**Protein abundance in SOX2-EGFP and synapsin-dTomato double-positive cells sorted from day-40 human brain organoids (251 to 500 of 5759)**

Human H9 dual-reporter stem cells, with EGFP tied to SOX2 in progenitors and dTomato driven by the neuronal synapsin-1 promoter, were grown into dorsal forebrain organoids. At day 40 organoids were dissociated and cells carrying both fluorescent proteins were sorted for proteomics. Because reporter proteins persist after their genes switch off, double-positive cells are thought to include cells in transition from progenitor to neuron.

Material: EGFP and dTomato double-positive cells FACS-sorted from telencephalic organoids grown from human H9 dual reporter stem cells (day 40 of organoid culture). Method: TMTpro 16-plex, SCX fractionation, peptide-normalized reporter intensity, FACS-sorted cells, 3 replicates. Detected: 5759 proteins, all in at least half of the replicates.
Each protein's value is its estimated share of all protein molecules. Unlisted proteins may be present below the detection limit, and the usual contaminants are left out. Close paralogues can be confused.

SLC25A3 (Solute carrier family 25 member 3): 0.072%; HNRNPH3 (Heterogeneous nuclear ribonucleoprotein H3): 0.072%; CALU (Calumenin): 0.071%; P4HB (Protein disulfide-isomerase): 0.071%; HMGCS1 (Hydroxymethylglutaryl-CoA synthase, cytoplasmic): 0.071%; ANXA5 (Annexin A5): 0.071%; EDF1 (Endothelial differentiation-related factor 1): 0.071%; CENPV (Centromere protein V): 0.071%; GOT2 (Aspartate aminotransferase, mitochondrial): 0.071%; PSMB2 (Proteasome subunit beta type-2): 0.071%; HNRNPR (Heterogeneous nuclear ribonucleoprotein R): 0.07%; SAE1 (SUMO-activating enzyme subunit 1): 0.07%; OCIAD2 (OCIA domain-containing protein 2): 0.07%; TARDBP (TAR DNA-binding protein 43): 0.07%; RPS2 (Small ribosomal subunit protein uS5): 0.069%; PRKCSH (Glucosidase 2 subunit beta): 0.069%; PDIA6 (Protein disulfide-isomerase A6): 0.069%; CCT4 (T-complex protein 1 subunit delta): 0.069%; MYEF2 (Myelin expression factor 2): 0.069%; BCAP31 (B-cell receptor-associated protein 31): 0.069%; DHX9 (ATP-dependent RNA helicase A): 0.068%.
HSPA1A (Heat shock 70 kDa protein 1A): 0.068%; PEA15 (Astrocytic phosphoprotein PEA-15): 0.068%; HNRNPUL2 (Heterogeneous nuclear ribonucleoprotein U-like protein 2): 0.068%; HSPA4 (Heat shock 70 kDa protein 4): 0.067%; BTF3L4 (Transcription factor BTF3 homolog 4): 0.067%; RBMX (RNA-binding motif protein, X chromosome): 0.067%; HMGN4 (High mobility group nucleosome-binding domain-containing protein 4): 0.067%; ATP5ME (ATP synthase F(0) complex subunit e, mitochondrial): 0.067%; PPA1 (Inorganic pyrophosphatase): 0.067%; RTCB (RNA-splicing ligase RtcB homolog): 0.066%; PSAP (Prosaposin): 0.066%; CCT2 (T-complex protein 1 subunit beta): 0.066%; KHSRP (Far upstream element-binding protein 2): 0.066%; SSRP1 (FACT complex subunit SSRP1): 0.066%; AHCY (Adenosylhomocysteinase): 0.065%; RAB7A (Ras-related protein Rab-7a): 0.065%; CORO1C (Coronin-1C): 0.065%; RPL32 (Large ribosomal subunit protein eL32): 0.065%; SRSF9 (Serine/arginine-rich splicing factor 9): 0.065%; PSMA5 (Proteasome subunit alpha type-5): 0.065%; OTUB1 (Ubiquitin thioesterase OTUB1): 0.065%.
TBCB (Tubulin-folding cofactor B): 0.064%; NUCKS1 (Nuclear ubiquitous casein and cyclin-dependent kinase substrate 1): 0.064%; SRSF4 (Serine/arginine-rich splicing factor 4): 0.064%; PSPC1 (Paraspeckle component 1): 0.064%; CYB5B (Cytochrome b5 type B): 0.064%; SCRN1 (Secernin-1): 0.064%; PAICS (Bifunctional phosphoribosylaminoimidazole carboxylase/phosphoribosylaminoimidazole succinocarboxamide synthetase): 0.064%; RALY (RNA-binding protein Raly): 0.064%; COX6C (Cytochrome c oxidase subunit 6C): 0.064%; SEPTIN2 (Septin-2): 0.064%; RPS5 (Small ribosomal subunit protein uS7): 0.064%; LDHA (L-lactate dehydrogenase A chain): 0.063%; MYL6 (Myosin light polypeptide 6): 0.063%; CAPRIN1 (Caprin-1): 0.063%; PSMD10 (26S proteasome non-ATPase regulatory subunit 10): 0.063%; CCT6A (T-complex protein 1 subunit zeta): 0.063%; PSMA1 (Proteasome subunit alpha type-1): 0.063%; SGTA (Small glutamine-rich tetratricopeptide repeat-containing protein alpha): 0.063%; ACOT7 (Cytosolic acyl coenzyme A thioester hydrolase): 0.062%; FKBP4 (Peptidyl-prolyl cis-trans isomerase FKBP4): 0.062%; UFM1 (Ubiquitin-fold modifier 1): 0.062%.
LSM3 (U6 snRNA-associated Sm-like protein LSm3): 0.062%; CS (Citrate synthase, mitochondrial): 0.062%; PSMA7 (Proteasome subunit alpha type-7): 0.062%; PAFAH1B1 (Platelet-activating factor acetylhydrolase IB subunit beta): 0.062%; RUVBL2 (RuvB-like 2): 0.061%; RCN2 (Reticulocalbin-2): 0.061%; DYNLRB1 (Dynein light chain roadblock-type 1): 0.061%; HNRNPF (Heterogeneous nuclear ribonucleoprotein F): 0.061%; PHGDH (D-3-phosphoglycerate dehydrogenase): 0.06%; ELAVL1 (ELAV-like protein 1): 0.06%; ATP5MG (ATP synthase F(0) complex subunit g, mitochondrial): 0.06%; HMGN3 (High mobility group nucleosome-binding domain-containing protein 3): 0.06%; RPL3 (Large ribosomal subunit protein uL3): 0.06%; HDGFL3 (Hepatoma-derived growth factor-related protein 3): 0.06%; NME1 (Nucleoside diphosphate kinase A): 0.06%; RBM14 (RNA-binding protein 14): 0.06%; GDI2 (Rab GDP dissociation inhibitor beta): 0.06%; U2AF1 (Splicing factor U2AF 35 kDa subunit): 0.059%; COX4I1 (Cytochrome c oxidase subunit 4 isoform 1, mitochondrial): 0.059%; PRDX6 (Peroxiredoxin-6): 0.059%; PPIL1 (Peptidyl-prolyl cis-trans isomerase-like 1): 0.059%.
RUFY3 (Protein RUFY3): 0.059%; BUB3 (Mitotic checkpoint protein BUB3): 0.059%; ATP5F1E (ATP synthase F(1) complex subunit epsilon, mitochondrial): 0.059%; EEF1G (Elongation factor 1-gamma): 0.059%; THRAP3 (Thyroid hormone receptor-associated protein 3): 0.058%; TOMM6 (Mitochondrial import receptor subunit TOM6 homolog): 0.058%; ACAT2 (Acetyl-CoA acetyltransferase, cytosolic): 0.058%; PSMA6 (Proteasome subunit alpha type-6): 0.058%; SERBP1 (SERPINE1 mRNA-binding protein 1): 0.058%; SH3BGRL (Adapter SH3BGRL): 0.058%; G3BP1 (Ras GTPase-activating protein-binding protein 1): 0.058%; TCP1 (T-complex protein 1 subunit alpha): 0.058%; PCNP (PEST proteolytic signal-containing nuclear protein): 0.057%; PSMB3 (Proteasome subunit beta type-3): 0.057%; MAPRE1 (Microtubule-associated protein RP/EB family member 1): 0.057%; MYH10 (Myosin-10): 0.057%; ALYREF (THO complex subunit 4): 0.057%; GGH (Gamma-glutamyl hydrolase): 0.057%; SEPTIN7 (Septin-7): 0.056%; PSMB7 (Proteasome subunit beta type-7): 0.056%; NIPSNAP1 (Protein NipSnap homolog 1): 0.056%.
CAPZB (F-actin-capping protein subunit beta): 0.056%; NASP (Nuclear autoantigenic sperm protein): 0.056%; PSMA4 (Proteasome subunit alpha type-4): 0.056%; VTA1 (Vacuolar protein sorting-associated protein VTA1 homolog): 0.056%; NAP1L1 (Nucleosome assembly protein 1-like 1): 0.056%; SARS1 (Serine--tRNA ligase, cytoplasmic): 0.056%; SNU13 (NHP2-like protein 1): 0.056%; TUFM (Elongation factor Tu, mitochondrial): 0.056%; CTSD (Cathepsin D): 0.055%; INA (Alpha-internexin): 0.055%; DPYSL4 (Dihydropyrimidinase-related protein 4): 0.055%; EZR (Ezrin): 0.055%; DHX15 (ATP-dependent RNA helicase DHX15): 0.055%; SRSF5 (Serine/arginine-rich splicing factor 5): 0.055%; SF3B2 (Splicing factor 3B subunit 2): 0.055%; ATOX1 (Copper transport protein ATOX1): 0.055%; RPL12 (Large ribosomal subunit protein uL11): 0.055%; GLOD4 (Glyoxalase domain-containing protein 4): 0.055%; RTN4 (Reticulon-4): 0.055%; AKR1A1 (Aldo-keto reductase family 1 member A1): 0.055%; AK1 (Adenylate kinase isoenzyme 1): 0.054%.
PHF5A (PHD finger-like domain-containing protein 5A): 0.054%; UQCRH (Cytochrome b-c1 complex subunit 6, mitochondrial): 0.054%; RUVBL1 (RuvB-like 1): 0.054%; BCLAF1 (Bcl-2-associated transcription factor 1): 0.054%; PRMT1 (Protein arginine N-methyltransferase 1): 0.054%; PRDX3 (Thioredoxin-dependent peroxide reductase, mitochondrial): 0.054%; PHPT1 (14 kDa phosphohistidine phosphatase): 0.054%; SYNCRIP (Heterogeneous nuclear ribonucleoprotein Q): 0.054%; ATP5PO (ATP synthase peripheral stalk subunit OSCP, mitochondrial): 0.054%; NUDC (Nuclear migration protein nudC): 0.053%; TXNDC17 (Thioredoxin domain-containing protein 17): 0.053%; PDIA4 (Protein disulfide-isomerase A4): 0.053%; MYDGF (Myeloid-derived growth factor): 0.053%; RPL22 (Large ribosomal subunit protein eL22): 0.052%; TRIR (Telomerase RNA component interacting RNase): 0.052%; DDX6 (Probable ATP-dependent RNA helicase DDX6): 0.052%; RPL11 (Large ribosomal subunit protein uL5): 0.052%; ZNF207 (BUB3-interacting and GLEBS motif-containing protein ZNF207): 0.052%; SSBP1 (Single-stranded DNA-binding protein, mitochondrial): 0.052%; NARS1 (Asparagine--tRNA ligase, cytoplasmic): 0.052%; DDX1 (ATP-dependent RNA helicase DDX1): 0.052%.
CSNK2A1 (Casein kinase II subunit alpha): 0.052%; SFXN1 (Sideroflexin-1): 0.051%; AKR1B1 (Aldo-keto reductase family 1 member B1): 0.051%; PSMB5 (Proteasome subunit beta type-5): 0.051%; CLIC1 (Chloride intracellular channel protein 1): 0.051%; PSMC2 (26S proteasome regulatory subunit 7): 0.051%; API5 (Apoptosis inhibitor 5): 0.051%; ATP5PF (ATP synthase peripheral stalk subunit F6, mitochondrial): 0.051%; CAND1 (Cullin-associated NEDD8-dissociated protein 1): 0.051%; ARPC2 (Actin-related protein 2/3 complex subunit 2): 0.051%; KIF5C (Kinesin heavy chain isoform 5C): 0.051%; UBL5 (Ubiquitin-like protein 5): 0.051%; PSMD12 (26S proteasome non-ATPase regulatory subunit 12): 0.051%; GRB2 (Growth factor receptor-bound protein 2): 0.051%; PCMT1 (Protein-L-isoaspartate(D-aspartate) O-methyltransferase): 0.05%; COX17 (Cytochrome c oxidase copper chaperone): 0.05%; PSMD3 (26S proteasome non-ATPase regulatory subunit 3): 0.05%; NUMA1 (Nuclear mitotic apparatus protein 1): 0.05%; SF3A1 (Splicing factor 3A subunit 1): 0.05%; SRI (Sorcin): 0.05%; ACO2 (Aconitate hydratase, mitochondrial): 0.05%.
UQCRC2 (Cytochrome b-c1 complex subunit 2, mitochondrial): 0.05%; ARPP19 (cAMP-regulated phosphoprotein 19): 0.05%; LASP1 (LIM and SH3 domain protein 1): 0.05%; CCT7 (T-complex protein 1 subunit eta): 0.05%; ATP5PB (ATP synthase peripheral stalk subunit b, mitochondrial): 0.05%; PCNA (Proliferating cell nuclear antigen): 0.049%; RAB11B (Ras-related protein Rab-11B): 0.049%; LUC7L2 (Putative RNA-binding protein Luc7-like 2): 0.049%; CDKN1B (Cyclin-dependent kinase inhibitor 1B): 0.049%; ACTR3 (Actin-related protein 3): 0.049%; OLA1 (Obg-like ATPase 1): 0.049%; EIF4B (Eukaryotic translation initiation factor 4B): 0.049%; DAZAP1 (DAZ-associated protein 1): 0.049%; UBA2 (SUMO-activating enzyme subunit 2): 0.049%; PHB1 (Prohibitin 1): 0.049%; AASDHPPT (L-aminoadipate-semialdehyde dehydrogenase-phosphopantetheinyl transferase): 0.049%; EIF4E (Eukaryotic translation initiation factor 4E): 0.049%; ANP32B (Acidic leucine-rich nuclear phosphoprotein 32 family member B): 0.048%; PGLS (6-phosphogluconolactonase): 0.048%; DYNC1LI1 (Cytoplasmic dynein 1 light intermediate chain 1): 0.048%; PSMD4 (26S proteasome non-ATPase regulatory subunit 4): 0.048%.
GANAB (Neutral alpha-glucosidase AB): 0.048%; CRABP2 (Cellular retinoic acid-binding protein 2): 0.048%; PFDN6 (Prefoldin subunit 6): 0.048%; SF1 (Splicing factor 1): 0.048%; SF3B5 (Splicing factor 3B subunit 5): 0.048%; ERP29 (Endoplasmic reticulum resident protein 29): 0.048%; DYNC1I2 (Cytoplasmic dynein 1 intermediate chain 2): 0.048%; CPLX2 (Complexin-2): 0.048%; RBBP4 (Histone-binding protein RBBP4): 0.047%; FBL (rRNA 2'-O-methyltransferase fibrillarin): 0.047%; KLC1 (Kinesin light chain 1): 0.047%; CISD1 (CDGSH iron-sulfur domain-containing protein 1): 0.047%; DCTN2 (Dynactin subunit 2): 0.047%; YWHAB (14-3-3 protein beta/alpha): 0.047%; RPL23 (Large ribosomal subunit protein uL14): 0.047%; RPN1 (Dolichyl-diphosphooligosaccharide--protein glycosyltransferase subunit 1): 0.047%; CHCHD3 (MICOS complex subunit MIC19): 0.047%; COX6B1 (Cytochrome c oxidase subunit 6B1): 0.047%; CAP1 (Adenylyl cyclase-associated protein 1): 0.047%; RAB14 (Ras-related protein Rab-14): 0.046%; VAT1 (Synaptic vesicle membrane protein VAT-1 homolog): 0.046%.
PABPC1 (Polyadenylate-binding protein 1): 0.046%; KPNB1 (Importin subunit beta-1): 0.046%; MAT2A (S-adenosylmethionine synthase isoform type-2): 0.046%; NDUFA7 (NADH dehydrogenase [ubiquinone] 1 alpha subcomplex subunit 7): 0.046%; PCBP2 (Poly(rC)-binding protein 2): 0.046%; CLIC4 (Chloride intracellular channel protein 4): 0.046%; ACP1 (Low molecular weight phosphotyrosine protein phosphatase): 0.046%; CYB5R3 (NADH-cytochrome b5 reductase 3): 0.045%; TMPO (Lamina-associated polypeptide 2, isoform alpha): 0.045%; GPX1 (Glutathione peroxidase 1): 0.045%; CDC42 (Cell division control protein 42 homolog): 0.045%; ZNF428 (Zinc finger protein 428): 0.045%; TMED2 (Transmembrane emp24 domain-containing protein 2): 0.045%; VAPB (Vesicle-associated membrane protein-associated protein B/C): 0.045%; DYNC1H1 (Cytoplasmic dynein 1 heavy chain 1): 0.045%; DNAJC8 (DnaJ homolog subfamily C member 8): 0.045%; VBP1 (Prefoldin subunit 3): 0.045%; CWC15 (Spliceosome-associated protein CWC15 homolog): 0.045%; EIF1AX (Eukaryotic translation initiation factor 1A, X-chromosomal): 0.045%; 0000001 (dTomato): 0.045%; EWSR1 (RNA-binding protein EWS): 0.045%.
EEF1D (Elongation factor 1-delta): 0.045%; CLTC (Clathrin heavy chain 1): 0.045%; GSTM3 (Glutathione S-transferase Mu 3): 0.044%; PRPF19 (Pre-mRNA-processing factor 19): 0.044%; CHMP5 (Charged multivesicular body protein 5): 0.044%; PSME1 (Proteasome activator complex subunit 1): 0.044%; CASP3 (Caspase-3): 0.044%; SF3B1 (Splicing factor 3B subunit 1): 0.044%; TMEM35A (Novel acetylcholine receptor chaperone): 0.044%; HMGN5 (High mobility group nucleosome-binding domain-containing protein 5): 0.044%; THYN1 (Thymocyte nuclear protein 1): 0.044%; NSFL1C (NSFL1 cofactor p47): 0.044%; EIF3A (Eukaryotic translation initiation factor 3 subunit A): 0.044%; TXNL1 (Thioredoxin-like protein 1): 0.044%; TOP2B (DNA topoisomerase 2-beta): 0.044%; SRSF11 (Serine/arginine-rich splicing factor 11): 0.044%; IST1 (IST1 homolog): 0.044%; ETFB (Electron transfer flavoprotein subunit beta): 0.044%; DDB1 (DNA damage-binding protein 1): 0.043%.